**Mgat4a – Alpha-1,3-mannosyl-glycoprotein 4-beta-N-acetylglucosaminyltransferase A, Mus musculus**

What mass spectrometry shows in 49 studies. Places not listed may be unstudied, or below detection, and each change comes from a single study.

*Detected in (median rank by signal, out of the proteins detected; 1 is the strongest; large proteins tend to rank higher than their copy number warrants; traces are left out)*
- mini-oocytes — rank 1300 of 6000 (1 study)
- submandibular gland — rank 1100 of 3900 (1 study)
- sublingual gland — rank 1400 of 3900 (1 study)
- morula — rank 1500 of 4300 (2 studies, 1000 to 2000)
- colon epithelial cells — rank 1900 of 5800 (4 studies, 1300 to 2500)
- late 2-cell embryo — rank 1800 of 5200 (2 studies, 1700 to 1800)
- small intestine epithelium — rank 1600 of 4200 (2 studies, 1000 to 2200)
- colon epithelium (Mus musculus with Citrobacter rodentium) — rank 2000 of 6300 (1 study)
- saliva — rank 1300 of 2700 (1 study)
- intestinal epithelial cells — rank 2200 of 7300 (1 study)
- full-grown oocytes — rank 1600 of 3800 (2 studies, 1100 to 2100)
- late 1-cell embryo — rank 2000 of 5200 (2 studies, 1900 to 2100)
- MII oocytes — rank 2100 of 5200 (2 studies, 1800 to 2500)
- intestinal crypts — rank 1900 of 4100 (1 study)
- oocytes — rank 1900 of 3700 (3 studies, 1500 to 4100)
- distal colon — rank 2500 of 6000 (1 study)
- jejunum — rank 3000 of 7600 (2 studies, 2000 to 3900)
- oocytes and preimplantation embryos — rank 1700 of 2600 (1 study)
- intestinal organoids — rank 2500 of 5300 (2 studies, 2500 to 2600)
- ileum — rank 2800 of 6100 (1 study)
- proximal colon — rank 2900 of 5900 (1 study)
- microglia — rank 3200 of 7200 (4 studies, 1200 to 3400)
- intestine — rank 3100 of 6000 (4 studies, 1400 to 5000)
- colon — rank 3900 of 8800 (3 studies, 3800 to 6200)
- small intestine — rank 3400 of 6900 (1 study)
- large intestine — rank 3800 of 7300 (1 study)
- pancreas — rank 3900 of 7400 (2 studies, 3300 to 4500)
- cancer-associated fibroblasts — rank 3700 of 5500 (1 study)
- spinal cord macrophages — rank 4700 of 8400 (1 study)
- CD8+ T cells — rank 5000 of 7300 (2 studies, 4700 to 5300)
- cultured microglia — rank 4900 of 7000 (1 study)
- glomeruli — rank 6200 of 9700 (1 study)

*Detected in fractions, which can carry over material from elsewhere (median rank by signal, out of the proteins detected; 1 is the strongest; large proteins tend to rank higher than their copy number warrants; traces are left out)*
- placenta, extracellular vesicles — rank 180 of 1200 (1 study)
- intestine, integral membranes — rank 490 of 1900 (1 study)

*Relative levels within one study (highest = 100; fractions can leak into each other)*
- 8-cell embryo 100, late 2-cell embryo 91, 4-cell embryo 90, MII oocytes 88, down to blastocyst 38
- microglia 100, cultured microglia 27
- fractions of 4T1 cells: motile vesicles 100, 2800 g pellet 49, blebbisomes 25, small extracellular vesicles 18, down to large extracellular vesicles 16

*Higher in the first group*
- TLR9 ligand added vs none, in wild-type B cells stimulated with anti-IgM and anti-CD40 — splenic CD23+ B cells from mice, purified and stimulated in vitro — 1.5x (n=4)
- TLR9 ligand added vs none, in Rock1 knockout B cells stimulated with anti-IgM and anti-CD40 — splenic CD23+ B cells from mice, purified and stimulated in vitro — 1.5x (n=4)
- differentiated enterocyte-like state (Wnt inhibition with IWP-2) vs crypt-like state (Wnt stimulation with CHIR99021) — mini-gut organoids grown from mouse Lgr5+ intestinal stem cells in Matrigel — 2.1x (n=3)
- differentiated (Wnt inhibition, IWP-2) vs crypt-like (Wnt stimulation, CHIR99021) — mini-gut organoids grown in Matrigel from mouse Lgr5+ intestinal stem cells — 2.1x (n=3)
- Slc6a6 (TauT) knockout vs wild type — Lin-negative leukemia stem cells sorted from spleens of leukemic mice — 3.2x (n=5)
- postnatal day 5 vs day 2 — oocytes isolated from mouse ovaries — 2.1x (n=6)
- postnatal day 15 vs day 10 — oocytes isolated from mouse ovaries — 2.1x (n=6)

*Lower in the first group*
- 4 weeks vs 1 week of age — kidney of C57BL/6J mice — 2.2x (n=10)
- Ndufs4 knockout vs non-targeting control — allograft tumors of mouse melanoma cells grown in C57BL/6 mice — 2.2x (n=4)

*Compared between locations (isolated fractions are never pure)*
- MoVes vs small EVs — extracellular vesicles from mouse 4T1 breast cancer cells — 6.5x higher (n=3)
- MoVes vs large EVs — extracellular vesicles from mouse 4T1 breast cancer cells — 5.6x higher (n=3)
- villi vs crypts, both pair-fed — Mus musculus — 2.1x higher (n=7)

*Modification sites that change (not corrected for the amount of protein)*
- S59 O-GalNAc glycosylation (Q812G0): Galnt3 knockout vs wild type — submandibular gland of six-month-old male mice — 1.7x higher (n=2)
- S84 O-GalNAc glycosylation (Q812G0): Galnt3 knockout vs wild type — submandibular gland of six-month-old female mice — 1.5x lower (n=2)
- S84 O-GalNAc glycosylation (Q812G0): Galnt3 knockout vs wild type — submandibular gland of six-month-old male mice — 2.5x lower (n=2)
- T424 O-GalNAc glycosylation (Q812G0): Galnt3 knockout vs wild type — submandibular gland of six-month-old female mice — 1.7x lower (n=2)
- T64 O-GalNAc glycosylation (Q812G0): Galnt3 knockout vs wild type — submandibular gland of six-month-old female mice — 1.3x lower (n=2)
- T64 O-GalNAc glycosylation (Q812G0): Galnt3 knockout vs wild type — submandibular gland of six-month-old male mice — 1.5x lower (n=2)
- T81 O-GalNAc glycosylation (Q812G0): Galnt3 knockout vs wild type — submandibular gland of six-month-old female mice — 2.9x higher (n=2)
- T81 O-GalNAc glycosylation (Q812G0): Galnt3 knockout vs wild type — submandibular gland of six-month-old male mice — 2.3x higher (n=2)